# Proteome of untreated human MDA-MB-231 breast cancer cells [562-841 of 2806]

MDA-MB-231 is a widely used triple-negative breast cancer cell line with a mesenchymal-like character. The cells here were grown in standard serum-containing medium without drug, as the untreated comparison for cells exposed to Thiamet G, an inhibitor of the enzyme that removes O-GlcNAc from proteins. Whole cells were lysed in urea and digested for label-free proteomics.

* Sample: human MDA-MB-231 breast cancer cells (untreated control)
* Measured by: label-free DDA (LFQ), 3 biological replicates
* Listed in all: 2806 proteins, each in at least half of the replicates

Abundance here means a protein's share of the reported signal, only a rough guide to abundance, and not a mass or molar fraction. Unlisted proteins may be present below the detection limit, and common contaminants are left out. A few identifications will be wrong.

| Gene | Accession | Protein | Amount (ppm) |
| --- | --- | --- | --- |
| GORASP2 | Q9H8Y8 | Golgi reassembly-stacking protein 2 | 260 |
| SYNE1 | Q8NF91 | Nesprin-1 | 260 |
| GBA1 | P04062 | Lysosomal acid glucosylceramidase | 260 |
| SLC7A1 | P30825 | High affinity cationic amino acid transporter 1 | 260 |
| NUP88 | Q99567 | Nuclear pore complex protein Nup88 | 260 |
| VDAC3 | Q9Y277 | Non-selective voltage-gated ion channel VDAC3 | 260 |
| CLPB | Q9H078 | Mitochondrial disaggregase | 260 |
| PLOD3 | O60568 | Multifunctional procollagen lysine hydroxylase and glycosyltransferase LH3 | 260 |
| SARS1 | P49591 | Serine--tRNA ligase, cytoplasmic | 260 |
| APMAP | Q9HDC9 | Adipocyte plasma membrane-associated protein | 260 |
| NAPA | P54920 | Alpha-soluble NSF attachment protein | 260 |
| RSL1D1 | O76021 | Ribosomal L1 domain-containing protein 1 | 260 |
| MT-CO1 | P00395 | Cytochrome c oxidase subunit 1 | 260 |
| EMC2 | Q15006 | ER membrane protein complex subunit 2 | 260 |
| NUMA1 | Q14980 | Nuclear mitotic apparatus protein 1 | 260 |
| ECI1 | P42126 | Enoyl-CoA delta isomerase 1, mitochondrial | 260 |
| PSMA2 | P25787 | Proteasome subunit alpha type-2 | 260 |
| ATP6V0D1 | P61421 | V-type proton ATPase subunit d 1 | 260 |
| MIF | P14174 | Macrophage migration inhibitory factor | 250 |
| DRAP1 | Q14919 | Dr1-associated corepressor | 250 |
| AKR1B1 | P15121 | Aldo-keto reductase family 1 member B1 | 250 |
| EIF1 | P41567 | Eukaryotic translation initiation factor 1 | 250 |
| RAB5C | P51148 | Ras-related protein Rab-5C | 250 |
| PLIN2 | Q99541 | Perilipin-2 | 250 |
| SYNE2 | Q8WXH0 | Nesprin-2 | 250 |
| LRPPRC | P42704 | Leucine-rich PPR motif-containing protein, mitochondrial | 250 |
| RPS20 | P60866 | Small ribosomal subunit protein uS10 | 250 |
| NOP56 | O00567 | Nucleolar protein 56 | 250 |
| OSMR | Q99650 | Oncostatin-M-specific receptor subunit beta | 250 |
| DSTN | P60981 | Destrin | 250 |
| RAB11FIP1 | Q6WKZ4 | Rab11 family-interacting protein 1 | 250 |
| PLAUR | Q03405 | Urokinase plasminogen activator surface receptor | 250 |
| NUCB2 | P80303 | Nucleobindin-2 | 250 |
| ACLY | P53396 | ATP-citrate synthase | 250 |
| SF3B3 | Q15393 | Splicing factor 3B subunit 3 | 250 |
| SRP14 | P37108 | Signal recognition particle 14 kDa protein | 250 |
| FAM3C | Q92520 | Protein FAM3C | 250 |
| COPB1 | P53618 | Coatomer subunit beta | 250 |
| UFM1 | P61960 | Ubiquitin-fold modifier 1 | 250 |
| EHD1 | Q9H4M9 | EH domain-containing protein 1 | 240 |
| HSPA13 | P48723 | Heat shock 70 kDa protein 13 | 240 |
| SEC22B | O75396 | Vesicle-trafficking protein SEC22b | 240 |
| TPM4 | P67936 | Tropomyosin alpha-4 chain | 240 |
| PML | P29590 | Protein PML | 240 |
| IDH3A | P50213 | Isocitrate dehydrogenase [NAD] subunit alpha, mitochondrial | 240 |
| PSPC1 | Q8WXF1 | Paraspeckle component 1 | 240 |
| RAC1/RAC3 | P63000 | Ras-related C3 botulinum toxin substrate 1 | 240 |
| STX7 | O15400 | Syntaxin-7 | 240 |
| RPS14 | P62263 | Small ribosomal subunit protein uS11 | 240 |
| RPS15 | P62841 | Small ribosomal subunit protein uS19 | 240 |
| MVP | Q14764 | Major vault protein | 240 |
| RPL10A | P62906 | Large ribosomal subunit protein uL1 | 240 |
| TKT | P29401 | Transketolase | 240 |
| UFL1 | O94874 | E3 UFM1-protein ligase 1 | 240 |
| LAMTOR5 | O43504 | Ragulator complex protein LAMTOR5 | 240 |
| ERLIN2 | O94905 | Erlin-2 | 240 |
| RPL13 | P26373 | Large ribosomal subunit protein eL13 | 240 |
| SLC39A14 | Q15043 | Metal cation symporter ZIP14 | 240 |
| PYGL | P06737 | Glycogen phosphorylase, liver form | 240 |
| RPS16 | P62249 | Small ribosomal subunit protein uS9 | 240 |
| NDUFS1 | P28331 | NADH-ubiquinone oxidoreductase 75 kDa subunit, mitochondrial | 240 |
| SKP1 | P63208 | S-phase kinase-associated protein 1 | 230 |
| CAD | P27708 | Multifunctional protein CAD | 230 |
| FTSJ3 | Q8IY81 | pre-rRNA 2'-O-ribose RNA methyltransferase FTSJ3 | 230 |
| NOP58 | Q9Y2X3 | Nucleolar protein 58 | 230 |
| EEF1A2 | Q05639 | Elongation factor 1-alpha 2 | 230 |
| DDX5 | P17844 | Probable ATP-dependent RNA helicase DDX5 | 230 |
| PSMA4 | P25789 | Proteasome subunit alpha type-4 | 230 |
| TMED9 | Q9BVK6 | Transmembrane emp24 domain-containing protein 9 | 230 |
| UTP4 | Q969X6 | U3 small nucleolar RNA-associated protein 4 homolog | 230 |
| NDUFB9 | Q9Y6M9 | NADH dehydrogenase [ubiquinone] 1 beta subcomplex subunit 9 | 230 |
| VAMP8 | Q9BV40 | Vesicle-associated membrane protein 8 | 230 |
| RAC2 | P15153 | Ras-related C3 botulinum toxin substrate 2 | 230 |
| NRP1 | O14786 | Neuropilin-1 | 230 |
| MYO1B | O43795 | Unconventional myosin-Ib | 230 |
| TPR | P12270 | Nucleoprotein TPR | 230 |
| G3BP1 | Q13283 | Ras GTPase-activating protein-binding protein 1 | 230 |
| PTPN1 | P18031 | Tyrosine-protein phosphatase non-receptor type 1 | 230 |
| SUCLG1 | P53597 | Succinate--CoA ligase [ADP/GDP-forming] subunit alpha, mitochondrial | 230 |
| KARS1 | Q15046 | Lysine--tRNA ligase | 230 |
| ECH1 | Q13011 | Delta(3,5)-Delta(2,4)-dienoyl-CoA isomerase, mitochondrial | 230 |
| JUP | P14923 | Junction plakoglobin | 230 |
| LUC7L3 | O95232 | Luc7-like protein 3 | 230 |
| PWP2 | Q15269 | Periodic tryptophan protein 2 homolog | 230 |
| PSMC4 | P43686 | 26S proteasome regulatory subunit 6B | 230 |
| RALA | P11233 | Ras-related protein Ral-A | 230 |
| ADSL | P30566 | Adenylosuccinate lyase | 220 |
| ACAA2 | P42765 | 3-ketoacyl-CoA thiolase, mitochondrial | 220 |
| PRDX2 | P32119 | Peroxiredoxin-2 | 220 |
| TXNRD1 | Q16881 | Thioredoxin reductase 1, cytoplasmic | 220 |
| RPA3 | P35244 | Replication protein A 14 kDa subunit | 220 |
| ASPH | Q12797 | Aspartyl/asparaginyl beta-hydroxylase | 220 |
| ERP44 | Q9BS26 | Endoplasmic reticulum resident protein 44 | 220 |
| TIMM44 | O43615 | Mitochondrial import inner membrane translocase subunit TIM44 | 220 |
| LACTB | P83111 | Serine beta-lactamase-like protein LACTB, mitochondrial | 220 |
| ACOX1 | Q15067 | Peroxisomal acyl-coenzyme A oxidase 1 | 220 |
| DKC1 | O60832 | H/ACA ribonucleoprotein complex subunit DKC1 | 220 |
| DAZAP1 | Q96EP5 | DAZ-associated protein 1 | 220 |
| CD55 | P08174 | Complement decay-accelerating factor | 220 |
| DECR1 | Q16698 | 2,4-dienoyl-CoA reductase [(3E)-enoyl-CoA-producing], mitochondrial | 220 |
| FUBP3 | Q96I24 | Far upstream element-binding protein 3 | 220 |
| MRPL41 | Q8IXM3 | Large ribosomal subunit protein mL41 | 220 |
| NDUFS3 | O75489 | NADH dehydrogenase [ubiquinone] iron-sulfur protein 3, mitochondrial | 220 |
| CFL2 | Q9Y281 | Cofilin-2 | 220 |
| POGLUT3 | Q7Z4H8 | Protein O-glucosyltransferase 3 | 220 |
| RUVBL2 | Q9Y230 | RuvB-like 2 | 220 |
| NDUFAF2 | Q8N183 | NADH dehydrogenase [ubiquinone] 1 alpha subcomplex assembly factor 2 | 220 |
| ATIC | P31939 | Bifunctional purine biosynthesis protein ATIC | 220 |
| TMOD3 | Q9NYL9 | Tropomodulin-3 | 220 |
| FAF2 | Q96CS3 | FAS-associated factor 2 | 220 |
| CYB5A | P00167 | Cytochrome b5 | 220 |
| ARHGAP1 | Q07960 | Rho GTPase-activating protein 1 | 220 |
| WDR1 | O75083 | WD repeat-containing protein 1 | 220 |
| HSPH1 | Q92598 | Heat shock protein 105 kDa | 220 |
| SQOR | Q9Y6N5 | Sulfide:quinone oxidoreductase, mitochondrial | 220 |
| RANBP1 | P43487 | Ran-specific GTPase-activating protein | 220 |
| KPNA6 | O60684 | Importin subunit alpha-7 | 220 |
| UQCRB | P14927 | Cytochrome b-c1 complex subunit 7 | 220 |
| SH3GLB1 | Q9Y371 | Endophilin-B1 | 220 |
| SUMF2 | Q8NBJ7 | Inactive C-alpha-formylglycine-generating enzyme 2 | 220 |
| AGK | Q53H12 | Acylglycerol kinase, mitochondrial | 210 |
| PTRH2 | Q9Y3E5 | Peptidyl-tRNA hydrolase 2, mitochondrial | 210 |
| GEMIN5 | Q8TEQ6 | Gem-associated protein 5 | 210 |
| SLC2A3 | P11169 | Solute carrier family 2, facilitated glucose transporter member 3 | 210 |
| NACA | E9PAV3 | Nascent polypeptide-associated complex subunit alpha, muscle-specific form | 210 |
| GLG1 | Q92896 | Golgi apparatus protein 1 | 210 |
| WDR75 | Q8IWA0 | WD repeat-containing protein 75 | 210 |
| ETFB | P38117 | Electron transfer flavoprotein subunit beta | 210 |
| NIBAN1 | Q9BZQ8 | Protein Niban 1 | 210 |
| TM9SF2 | Q99805 | Transmembrane 9 superfamily member 2 | 210 |
| RAB2A | P61019 | Ras-related protein Rab-2A | 210 |
| DSG2 | Q14126 | Desmoglein-2 | 210 |
| SSBP1 | Q04837 | Single-stranded DNA-binding protein, mitochondrial | 210 |
| EPRS1 | P07814 | Bifunctional glutamate/proline--tRNA ligase | 210 |
| ALDH1B1 | P30837 | Aldehyde dehydrogenase X, mitochondrial | 210 |
| PRKAR2A | P13861 | cAMP-dependent protein kinase type II-alpha regulatory subunit | 210 |
| GSN | P06396 | Gelsolin | 210 |
| IDH3B | O43837 | Isocitrate dehydrogenase [NAD] subunit beta, mitochondrial | 210 |
| STAT3 | P40763 | Signal transducer and activator of transcription 3 | 210 |
| COX4I1 | P13073 | Cytochrome c oxidase subunit 4 isoform 1, mitochondrial | 210 |
| ADGRL2 | O95490 | Adhesion G protein-coupled receptor L2 | 210 |
| PDCD6IP | Q8WUM4 | Programmed cell death 6-interacting protein | 210 |
| PSMD11 | O00231 | 26S proteasome non-ATPase regulatory subunit 11 | 210 |
| VPS13C | Q709C8 | Intermembrane lipid transfer protein VPS13C | 210 |
| COPE | O14579 | Coatomer subunit epsilon | 210 |
| GLO1 | Q04760 | Lactoylglutathione lyase | 210 |
| TOMM40 | O96008 | Mitochondrial import receptor subunit TOM40 homolog | 210 |
| LAP3 | P28838 | Cytosol aminopeptidase | 210 |
| CMC1 | Q7Z7K0 | COX assembly mitochondrial protein homolog | 200 |
| OGDH | Q02218 | 2-oxoglutarate dehydrogenase complex component E1 | 200 |
| SLC25A13 | Q9UJS0 | Electrogenic aspartate/glutamate antiporter SLC25A13, mitochondrial | 200 |
| MCAM | P43121 | Cell surface glycoprotein MUC18 | 200 |
| NOL11 | Q9H8H0 | Nucleolar protein 11 | 200 |
| NDUFV1 | P49821 | NADH dehydrogenase [ubiquinone] flavoprotein 1, mitochondrial | 200 |
| SNRPA | P09012 | U1 small nuclear ribonucleoprotein A | 200 |
| LNPEP | Q9UIQ6 | Leucyl-cystinyl aminopeptidase | 200 |
| TECR | Q9NZ01 | Very-long-chain enoyl-CoA reductase | 200 |
| UGGT1 | Q9NYU2 | UDP-glucose:glycoprotein glucosyltransferase 1 | 200 |
| FUS | P35637 | RNA-binding protein FUS | 200 |
| ARPC2 | O15144 | Actin-related protein 2/3 complex subunit 2 | 200 |
| DPF2 | Q92785 | Zinc finger protein ubi-d4 | 200 |
| ARCN1 | P48444 | Coatomer subunit delta | 200 |
| FKBP1A | P62942 | Peptidyl-prolyl cis-trans isomerase FKBP1A | 200 |
| TRIM28 | Q13263 | Transcription intermediary factor 1-beta | 200 |
| DAG1 | Q14118 | Dystroglycan 1 | 200 |
| BPNT2 | Q9NX62 | Golgi-resident adenosine 3',5'-bisphosphate 3'-phosphatase | 200 |
| CRTAP | O75718 | Cartilage-associated protein | 200 |
| NDUFS8 | O00217 | NADH dehydrogenase [ubiquinone] iron-sulfur protein 8, mitochondrial | 200 |
| SON | P18583 | Protein SON | 200 |
| LGALS3BP | Q08380 | Galectin-3-binding protein | 200 |
| DLST | P36957 | Dihydrolipoyllysine-residue succinyltransferase component of 2-oxoglutarate dehydrogenase complex, mitochondrial | 200 |
| CRYZ | Q08257 | Quinone oxidoreductase | 200 |
| ANXA11 | P50995 | Annexin A11 | 200 |
| TIMM8A | O60220 | Mitochondrial import inner membrane translocase subunit Tim8 A | 200 |
| TXNDC12 | O95881 | Thioredoxin domain-containing protein 12 | 200 |
| COLGALT1 | Q8NBJ5 | Procollagen galactosyltransferase 1 | 200 |
| TIMM10 | P62072 | Mitochondrial import inner membrane translocase subunit Tim10 | 200 |
| RPA2 | P15927 | Replication protein A 32 kDa subunit | 200 |
| MFF | Q9GZY8 | Mitochondrial fission factor | 200 |
| TBL3 | Q12788 | Transducin beta-like protein 3 | 190 |
| SYNCRIP | O60506 | Heterogeneous nuclear ribonucleoprotein Q | 190 |
| RPL7L1 | Q6DKI1 | Ribosomal protein uL30-like | 190 |
| SET/SETSIP | Q01105 | Protein SET | 190 |
| CISD1 | Q9NZ45 | CDGSH iron-sulfur domain-containing protein 1 | 190 |
| HDAC2 | Q92769 | Histone deacetylase 2 | 190 |
| ISOC2 | Q96AB3 | Isochorismatase domain-containing protein 2 | 190 |
| KHSRP | Q92945 | Far upstream element-binding protein 2 | 190 |
| GRPEL1 | Q9HAV7 | GrpE protein homolog 1, mitochondrial | 190 |
| PDLIM1 | O00151 | PDZ and LIM domain protein 1 | 190 |
| RPL7A | P62424 | Large ribosomal subunit protein eL8 | 190 |
| RPS25 | P62851 | Small ribosomal subunit protein eS25 | 190 |
| PSMD14 | O00487 | 26S proteasome non-ATPase regulatory subunit 14 | 190 |
| THOC5 | Q13769 | THO complex subunit 5 | 190 |
| ADPGK | Q9BRR6 | ADP-dependent glucokinase | 190 |
| PSME1 | Q06323 | Proteasome activator complex subunit 1 | 190 |
| HPRT1 | P00492 | Hypoxanthine-guanine phosphoribosyltransferase | 190 |
| RSF1 | Q96T23 | Remodeling and spacing factor 1 | 190 |
| SELENOF | O60613 | Selenoprotein F | 190 |
| HIP1R | O75146 | Huntingtin-interacting protein 1-related protein | 190 |
| NUP50 | Q9UKX7 | Nuclear pore complex protein Nup50 | 190 |
| PDHA1 | P08559 | Pyruvate dehydrogenase E1 component subunit alpha, somatic form, mitochondrial | 190 |
| ABCE1 | P61221 | ATP-binding cassette sub-family E member 1 | 190 |
| PSMC6 | P62333 | 26S proteasome regulatory subunit 10B | 190 |
| AHSA1 | O95433 | Activator of 90 kDa heat shock protein ATPase homolog 1 | 190 |
| NUP214 | P35658 | Nuclear pore complex protein Nup214 | 190 |
| UBE2D3/UBE2D2/UBE2D4/… | P61077 | Ubiquitin-conjugating enzyme E2 D3 | 190 |
| SEH1L | Q96EE3 | Nucleoporin SEH1 | 190 |
| PTGES2 | Q9H7Z7 | Prostaglandin E synthase 2 | 190 |
| GET3 | O43681 | ATPase GET3 | 190 |
| RPS21 | P63220 | Small ribosomal subunit protein eS21 | 180 |
| SEPTIN7 | Q16181 | Septin-7 | 180 |
| COPG1 | Q9Y678 | Coatomer subunit gamma-1 | 180 |
| AARS1 | P49588 | Alanine--tRNA ligase, cytoplasmic | 180 |
| SCAMP1 | O15126 | Secretory carrier-associated membrane protein 1 | 180 |
| P3H1 | Q32P28 | Prolyl 3-hydroxylase 1 | 180 |
| SLC25A11 | Q02978 | Mitochondrial 2-oxoglutarate/malate carrier protein | 180 |
| PPIE | Q9UNP9 | Peptidyl-prolyl cis-trans isomerase E | 180 |
| NIPSNAP3A | Q9UFN0 | Protein NipSnap homolog 3A | 180 |
| MTHFD1 | P11586 | C-1-tetrahydrofolate synthase, cytoplasmic | 180 |
| LAMTOR3 | Q9UHA4 | Ragulator complex protein LAMTOR3 | 180 |
| OPA1 | O60313 | Dynamin-like GTPase OPA1, mitochondrial | 180 |
| FAU | P62861 | Ubiquitin-like FUBI-ribosomal protein eS30 fusion protein | 180 |
| DARS1 | P14868 | Aspartate--tRNA ligase, cytoplasmic | 180 |
| PLOD1 | Q02809 | Procollagen-lysine,2-oxoglutarate 5-dioxygenase 1 | 180 |
| EIF2B1 | Q14232 | Translation initiation factor eIF2B subunit alpha | 180 |
| PARK7 | Q99497 | Parkinson disease protein 7 | 180 |
| NUP98 | P52948 | Nuclear pore complex protein Nup98-Nup96 | 180 |
| PAFAH1B2 | P68402 | Platelet-activating factor acetylhydrolase IB subunit alpha2 | 180 |
| PLXNB2 | O15031 | Plexin-B2 | 180 |
| PUF60 | Q9UHX1 | Poly(U)-binding-splicing factor PUF60 | 180 |
| NOMO2/NOMO3 | Q5JPE7 | BOS complex subunit NOMO2 | 180 |
| SRP9 | P49458 | Signal recognition particle 9 kDa protein | 180 |
| RALY | Q9UKM9 | RNA-binding protein Raly | 180 |
| ACO1 | P21399 | Cytoplasmic aconitate hydratase | 180 |
| SEC61G | P60059 | Protein transport protein Sec61 subunit gamma | 180 |
| MRTO4 | Q9UKD2 | mRNA turnover protein 4 homolog | 180 |
| RPS15A | P62244 | Small ribosomal subunit protein uS8 | 180 |
| NUP35 | Q8NFH5 | Nucleoporin NUP35 | 180 |
| AIFM2 | Q9BRQ8 | Ferroptosis suppressor protein 1 | 180 |
| GNAI3 | P08754 | Guanine nucleotide-binding protein G(i) subunit alpha-3 | 180 |
| PRKAR1A | P10644 | cAMP-dependent protein kinase type I-alpha regulatory subunit | 180 |
| LTA4H | P09960 | Leukotriene A-4 hydrolase | 180 |
| GMFB | P60983 | Glia maturation factor beta | 180 |
| DNAJC10 | Q8IXB1 | DnaJ homolog subfamily C member 10 | 180 |
| PA2G4 | Q9UQ80 | Proliferation-associated protein 2G4 | 180 |
| HSD17B12 | Q53GQ0 | Very-long-chain 3-oxoacyl-CoA reductase | 180 |
| MDH1 | P40925 | Malate dehydrogenase, cytoplasmic | 180 |
| MAPK1 | P28482 | Mitogen-activated protein kinase 1 | 180 |
| POLR2E | P19388 | DNA-directed RNA polymerases I, II, and III subunit RPABC1 | 180 |
| NES | P48681 | Nestin | 180 |
| UBA1 | P22314 | Ubiquitin-like modifier-activating enzyme 1 | 170 |
| EEA1 | Q15075 | Early endosome antigen 1 | 170 |
| DNAJC9 | Q8WXX5 | DnaJ homolog subfamily C member 9 | 170 |
| PFKP | Q01813 | ATP-dependent 6-phosphofructokinase, platelet type | 170 |
| KDM1A | O60341 | Lysine-specific histone demethylase 1A | 170 |
| CDCP1 | Q9H5V8 | CUB domain-containing protein 1 | 170 |
| PRKCA | P17252 | Protein kinase C alpha type | 170 |
| CTNNB1 | P35222 | Catenin beta-1 | 170 |
| GOLGA2 | Q08379 | Golgin subfamily A member 2 | 170 |
| USP5 | P45974 | Ubiquitin carboxyl-terminal hydrolase 5 | 170 |
| CNN3 | Q15417 | Calponin-3 | 170 |
| HNRNPR | O43390 | Heterogeneous nuclear ribonucleoprotein R | 170 |
| PSMB6 | P28072 | Proteasome subunit beta type-6 | 170 |
| PRMT1 | Q99873 | Protein arginine N-methyltransferase 1 | 170 |
| LAMTOR1 | Q6IAA8 | Ragulator complex protein LAMTOR1 | 170 |
| TMEM165 | Q9HC07 | Putative divalent cation/proton antiporter TMEM165 | 170 |
| PABPN1/BCL2L2 | Q86U42 | Polyadenylate-binding protein 2 | 170 |
| AK2 | P54819 | Adenylate kinase 2, mitochondrial | 170 |
| CALCOCO2 | Q13137 | Calcium-binding and coiled-coil domain-containing protein 2 | 170 |
| CTNNA1 | P35221 | Catenin alpha-1 | 170 |
| PSMB1 | P20618 | Proteasome subunit beta type-1 | 170 |
| GOT1 | P17174 | Aspartate aminotransferase, cytoplasmic | 170 |
| SRP72 | O76094 | Signal recognition particle subunit SRP72 | 170 |
| TRAP1 | Q12931 | Heat shock protein 75 kDa, mitochondrial | 170 |
| NHP2 | Q9NX24 | H/ACA ribonucleoprotein complex subunit 2 | 170 |
| PRNP | P04156 | Major prion protein | 170 |
| IPO5 | O00410 | Importin-5 | 170 |
| CTTN | Q14247 | Src substrate cortactin | 170 |
| PSMB3 | P49720 | Proteasome subunit beta type-3 | 170 |
| PNP | P00491 | Purine nucleoside phosphorylase | 170 |